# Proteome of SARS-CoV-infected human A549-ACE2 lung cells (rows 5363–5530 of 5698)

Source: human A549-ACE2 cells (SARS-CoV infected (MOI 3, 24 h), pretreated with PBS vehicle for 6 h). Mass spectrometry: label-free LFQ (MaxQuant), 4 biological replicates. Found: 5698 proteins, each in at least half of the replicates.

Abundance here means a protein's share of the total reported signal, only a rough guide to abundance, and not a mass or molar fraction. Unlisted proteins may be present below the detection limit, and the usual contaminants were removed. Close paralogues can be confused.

| symbol | protein | abundance (ppm) | seen in |
| --- | --- | --- | --- |
| USP40 | Ubiquitin carboxyl-terminal hydrolase 40 | 9.2 | 3/4 |
| ABL2 | Tyrosine-protein kinase ABL2 | 9.2 | 3/4 |
| CASP9 | Caspase-9 | 9.2 | 4/4 |
| RPUSD4 | Pseudouridylate synthase RPUSD4, mitochondrial | 9.2 | 4/4 |
| MAEA | E3 ubiquitin-protein transferase MAEA | 9.2 | 3/4 |
| NFKBIE | NF-kappa-B inhibitor epsilon | 9.2 | 4/4 |
| NEIL2 | Endonuclease 8-like 2 | 9.1 | 4/4 |
| ERCC5 | DNA excision repair protein ERCC-5 | 9.1 | 4/4 |
| USP48 | Ubiquitin carboxyl-terminal hydrolase 48 | 9.1 | 4/4 |
| KMT2A | Histone-lysine N-methyltransferase 2A | 9.1 | 4/4 |
| CDC45 | Cell division control protein 45 homolog | 9.1 | 4/4 |
| ANKRD40 | Ankyrin repeat domain-containing protein 40 | 9.1 | 4/4 |
| GPRIN2 | G protein-regulated inducer of neurite outgrowth 2 | 9.1 | 2/4 |
| BRAP | BRCA1-associated protein | 9.1 | 4/4 |
| ETFDH | Electron transfer flavoprotein-ubiquinone oxidoreductase, mitochondrial | 9.1 | 4/4 |
| FAM210A | Protein FAM210A | 9.1 | 4/4 |
| PMF1 | Polyamine-modulated factor 1 | 9 | 4/4 |
| PTOV1 | Prostate tumor-overexpressed gene 1 protein | 9 | 4/4 |
| TRAPPC5 | Trafficking protein particle complex subunit 5 | 9 | 4/4 |
| NDC80 | Kinetochore protein NDC80 homolog | 9 | 2/4 |
| MT-CYB | Cytochrome b | 9 | 2/4 |
| NCBP2 | Nuclear cap-binding protein subunit 2 | 8.9 | 2/4 |
| ZNF444 | Zinc finger protein 444 | 8.9 | 4/4 |
| URGCP | Up-regulator of cell proliferation | 8.9 | 4/4 |
| SENP1 | Sentrin-specific protease 1 | 8.9 | 4/4 |
| KIF15 | Kinesin-like protein KIF15 | 8.9 | 4/4 |
| FPGS | Folylpolyglutamate synthase, mitochondrial | 8.9 | 3/4 |
| TRIM27 | Zinc finger protein RFP | 8.9 | 4/4 |
| GGCX | Vitamin K-dependent gamma-carboxylase | 8.9 | 4/4 |
| ZFAND5 | AN1-type zinc finger protein 5 | 8.9 | 4/4 |
| MCUB | Calcium uniporter regulatory subunit MCUb, mitochondrial | 8.9 | 4/4 |
| TLCD4 | TLC domain-containing protein 4 | 8.9 | 3/4 |
| ICE2 | Little elongation complex subunit 2 | 8.9 | 4/4 |
| MICAL2 | [F-actin]-monooxygenase MICAL2 | 8.9 | 4/4 |
| SMDT1 | Essential MCU regulator, mitochondrial | 8.8 | 3/4 |
| EXD2 | Exonuclease 3'-5' domain-containing protein 2 | 8.8 | 3/4 |
| RGS20 | Regulator of G-protein signaling 20 | 8.8 | 3/4 |
| TMEM50A | Transmembrane protein 50A | 8.8 | 3/4 |
| MTMR14 | Phosphatidylinositol-3,5-bisphosphate 3-phosphatase MTMR14 | 8.8 | 3/4 |
| SHB | SH2 domain-containing adapter protein B | 8.8 | 4/4 |
| UBIAD1 | UbiA prenyltransferase domain-containing protein 1 | 8.8 | 2/4 |
| PIK3R2 | Phosphatidylinositol 3-kinase regulatory subunit beta | 8.7 | 3/4 |
| PAPPA | Pappalysin-1 | 8.7 | 4/4 |
| BCL10 | B-cell lymphoma/leukemia 10 | 8.7 | 4/4 |
| DNAJB14 | DnaJ homolog subfamily B member 14 | 8.7 | 4/4 |
| SBF1 | Myotubularin-related protein 5 | 8.7 | 4/4 |
| THAP12 | 52 kDa repressor of the inhibitor of the protein kinase | 8.7 | 4/4 |
| MTMR9 | Myotubularin-related protein 9 | 8.7 | 4/4 |
| SYT1 | Synaptotagmin-1 | 8.7 | 2/4 |
| MTMR12 | Myotubularin-related protein 12 | 8.6 | 4/4 |
| MINK1 | Misshapen-like kinase 1 | 8.6 | 4/4 |
| LRRC14 | Leucine-rich repeat-containing protein 14 | 8.6 | 4/4 |
| TBC1D10A | TBC1 domain family member 10A | 8.6 | 4/4 |
| BAK1 | Bcl-2 homologous antagonist/killer | 8.6 | 4/4 |
| ASAP2 | Arf-GAP with SH3 domain, ANK repeat and PH domain-containing protein 2 | 8.6 | 2/4 |
| LAMTOR2 | Ragulator complex protein LAMTOR2 | 8.6 | 4/4 |
| TNRC6A | Trinucleotide repeat-containing gene 6A protein | 8.6 | 4/4 |
| HERPUD1 | Homocysteine-responsive endoplasmic reticulum-resident ubiquitin-like domain member 1 protein | 8.6 | 4/4 |
| PDXP | Chronophin | 8.6 | 4/4 |
| VIL1 | Villin-1 | 8.6 | 4/4 |
| COL4A1 | Collagen alpha-1(IV) chain | 8.6 | 4/4 |
| PAXBP1 | PAX3- and PAX7-binding protein 1 | 8.5 | 4/4 |
| TOPBP1 | DNA topoisomerase 2-binding protein 1 | 8.5 | 4/4 |
| FARP2 | FERM, ARHGEF and pleckstrin domain-containing protein 2 | 8.5 | 3/4 |
| IVNS1ABP | Influenza virus NS1A-binding protein | 8.5 | 4/4 |
| RPS6KA4 | Ribosomal protein S6 kinase alpha-4 | 8.5 | 4/4 |
| WDR45 | WD repeat domain phosphoinositide-interacting protein 4 | 8.5 | 4/4 |
| ZMYM4 | Zinc finger MYM-type protein 4 | 8.5 | 3/4 |
| WDR7 | WD repeat-containing protein 7 | 8.5 | 3/4 |
| RSRC2 | Arginine/serine-rich coiled-coil protein 2 | 8.5 | 4/4 |
| CIB1 | Calcium and integrin-binding protein 1 | 8.4 | 3/4 |
| FAM219A | Protein FAM219A | 8.4 | 3/4 |
| THAP11 | THAP domain-containing protein 11 | 8.4 | 3/4 |
| IL10RB | Interleukin-10 receptor subunit beta | 8.4 | 3/4 |
| AJUBA | LIM domain-containing protein ajuba | 8.4 | 4/4 |
| NHSL1 | NHS-like protein 1 | 8.4 | 4/4 |
| KYAT1 | Kynurenine--oxoglutarate transaminase 1 | 8.4 | 2/4 |
| IFFO2 | Intermediate filament family orphan 2 | 8.4 | 3/4 |
| RBM45 | RNA-binding protein 45 | 8.3 | 4/4 |
| BEND3 | BEN domain-containing protein 3 | 8.3 | 4/4 |
| CSNK1G3 | Casein kinase I isoform gamma-3 | 8.3 | 3/4 |
| NAA16 | N-alpha-acetyltransferase 16, NatA auxiliary subunit | 8.3 | 4/4 |
| ENPP1 | Ectonucleotide pyrophosphatase/phosphodiesterase family member 1 | 8.3 | 4/4 |
| ACAP2 | Arf-GAP with coiled-coil, ANK repeat and PH domain-containing protein 2 | 8.2 | 4/4 |
| TEP1 | Telomerase protein component 1 | 8.2 | 4/4 |
| SREK1IP1 | Protein SREK1IP1 | 8.2 | 3/4 |
| RNF130 | E3 ubiquitin-protein ligase RNF130 | 8.2 | 3/4 |
| PHKA2 | Phosphorylase b kinase regulatory subunit alpha, liver isoform | 8.2 | 4/4 |
| SARM1 | NAD(+) hydrolase SARM1 | 8.2 | 4/4 |
| LIAT1 | Protein LIAT1 | 8.1 | 2/4 |
| TRAPPC4 | Trafficking protein particle complex subunit 4 | 8.1 | 4/4 |
| CMTR2 | Cap-specific mRNA (nucleoside-2'-O-)-methyltransferase 2 | 8.1 | 4/4 |
| HSD17B8 | (3R)-3-hydroxyacyl-CoA dehydrogenase | 8.1 | 4/4 |
| ATAD2B | ATPase family AAA domain-containing protein 2B | 8.1 | 3/4 |
| MFSD5 | Molybdate-anion transporter | 8.1 | 4/4 |
| INPP4A | Inositol polyphosphate-4-phosphatase type I A | 8.1 | 4/4 |
| CINP | Cyclin-dependent kinase 2-interacting protein | 8 | 4/4 |
| CENPT | Centromere protein T | 8 | 2/4 |
| BRF1 | Transcription factor IIIB 90 kDa subunit | 8 | 4/4 |
| MLLT1 | Protein ENL | 8 | 2/4 |
| CALCOCO1 | Calcium-binding and coiled-coil domain-containing protein 1 | 8 | 4/4 |
| SLC25A17 | Peroxisomal membrane protein PMP34 | 8 | 4/4 |
| LRP1 | Prolow-density lipoprotein receptor-related protein 1 | 8 | 4/4 |
| ZSWIM8 | Zinc finger SWIM domain-containing protein 8 | 8 | 4/4 |
| CHKA | Choline kinase alpha | 8 | 4/4 |
| SOWAHC | Ankyrin repeat domain-containing protein SOWAHC | 8 | 4/4 |
| POLD3 | DNA polymerase delta subunit 3 | 8 | 3/4 |
| ATM | Serine-protein kinase ATM | 7.9 | 4/4 |
| MEGF9 | Multiple epidermal growth factor-like domains protein 9 | 7.9 | 4/4 |
| AP4E1 | AP-4 complex subunit epsilon-1 | 7.9 | 4/4 |
| PLEKHF2 | Pleckstrin homology domain-containing family F member 2 | 7.8 | 3/4 |
| DPH1 | 2-(3-amino-3-carboxypropyl)histidine synthase subunit 1 | 7.8 | 3/4 |
| FGFR4 | Fibroblast growth factor receptor 4 | 7.8 | 2/4 |
| TFAP4 | Transcription factor AP-4 | 7.8 | 4/4 |
| FBXW11 | F-box/WD repeat-containing protein 11 | 7.8 | 4/4 |
| PARP14 | Protein mono-ADP-ribosyltransferase PARP14 | 7.7 | 2/4 |
| CIAO3 | Cytosolic iron-sulfur assembly component 3 | 7.7 | 3/4 |
| NCOA6 | Nuclear receptor coactivator 6 | 7.7 | 3/4 |
| HSPG2 | Basement membrane-specific heparan sulfate proteoglycan core protein | 7.7 | 4/4 |
| HID1 | Protein HID1 | 7.7 | 4/4 |
| NAT1 | Arylamine N-acetyltransferase 1 | 7.7 | 4/4 |
| DENND5B | DENN domain-containing protein 5B | 7.7 | 3/4 |
| CD58 | Lymphocyte function-associated antigen 3 | 7.7 | 2/4 |
| TTC7A | Tetratricopeptide repeat protein 7A | 7.7 | 4/4 |
| KIF13A | Kinesin-like protein KIF13A | 7.7 | 4/4 |
| RARS2 | Probable arginine--tRNA ligase, mitochondrial | 7.7 | 4/4 |
| FZD6 | Frizzled-6 | 7.7 | 2/4 |
| CA13 | Carbonic anhydrase 13 | 7.7 | 2/4 |
| SLC41A3 | Solute carrier family 41 member 3 | 7.7 | 4/4 |
| PRKAA2 | 5'-AMP-activated protein kinase catalytic subunit alpha-2 | 7.7 | 3/4 |
| MAPKAP1 | Target of rapamycin complex 2 subunit MAPKAP1 | 7.6 | 3/4 |
| KIF3C | Kinesin-like protein KIF3C | 7.6 | 4/4 |
| MUC5AC | Mucin-5AC | 7.6 | 2/4 |
| YJU2 | Splicing factor YJU2 | 7.6 | 2/4 |
| HAUS3 | HAUS augmin-like complex subunit 3 | 7.6 | 4/4 |
| GLI2 | Zinc finger protein GLI2 | 7.6 | 3/4 |
| MCOLN1 | Mucolipin-1 | 7.6 | 2/4 |
| HLCS | Biotin--protein ligase | 7.6 | 3/4 |
| DNAJB2 | DnaJ homolog subfamily B member 2 | 7.6 | 4/4 |
| ZNF451 | E3 SUMO-protein ligase ZNF451 | 7.6 | 4/4 |
| RNF11 | RING finger protein 11 | 7.6 | 3/4 |
| RALGAPA1 | Ral GTPase-activating protein subunit alpha-1 | 7.5 | 3/4 |
| CDH4 | Cadherin-4 | 7.5 | 4/4 |
| HERC5 | E3 ISG15--protein ligase HERC5 | 7.5 | 4/4 |
| FHIP2B | FHF complex subunit HOOK-interacting protein 2B | 7.5 | 4/4 |
| TGS1 | Trimethylguanosine synthase | 7.5 | 3/4 |
| PYCARD | Apoptosis-associated speck-like protein containing a CARD | 7.5 | 4/4 |
| TCEAL3/TCEAL6/TCEAL5 | Transcription elongation factor A protein-like 3 | 7.5 | 4/4 |
| DPH2 | 2-(3-amino-3-carboxypropyl)histidine synthase subunit 2 | 7.4 | 3/4 |
| VPS72 | Vacuolar protein sorting-associated protein 72 homolog | 7.4 | 3/4 |
| DHRSX | Polyprenol dehydrogenase | 7.4 | 4/4 |
| STARD7 | StAR-related lipid transfer protein 7, mitochondrial | 7.4 | 2/4 |
| MFAP3 | Microfibril-associated glycoprotein 3 | 7.4 | 3/4 |
| DERPC | Decreased expression in renal and prostate cancer protein | 7.4 | 4/4 |
| MIF4GD | MIF4G domain-containing protein | 7.3 | 2/4 |
| MFSD12 | Major facilitator superfamily domain-containing protein 12 | 7.3 | 2/4 |
| SETD1A | Histone-lysine N-methyltransferase SETD1A | 7.3 | 4/4 |
| ABCD4 | Lysosomal cobalamin transporter ABCD4 | 7.3 | 4/4 |
| OSTM1 | Osteopetrosis-associated transmembrane protein 1 | 7.3 | 2/4 |
| CARD8 | Caspase recruitment domain-containing protein 8 | 7.3 | 4/4 |
| MAP7D2 | MAP7 domain-containing protein 2 | 7.3 | 4/4 |
| IPO13 | Importin-13 | 7.3 | 4/4 |
| EIF2AK4 | eIF-2-alpha kinase GCN2 | 7.3 | 4/4 |
| SINHCAF | SIN3-HDAC complex-associated factor | 7.3 | 3/4 |
| ZNF146 | Zinc finger protein OZF | 7.3 | 4/4 |
| RRN3 | RNA polymerase I-specific transcription initiation factor RRN3 | 7.3 | 3/4 |
| GALNS | N-acetylgalactosamine-6-sulfatase | 7.2 | 2/4 |
| FANCG | Fanconi anemia group G protein | 7.2 | 4/4 |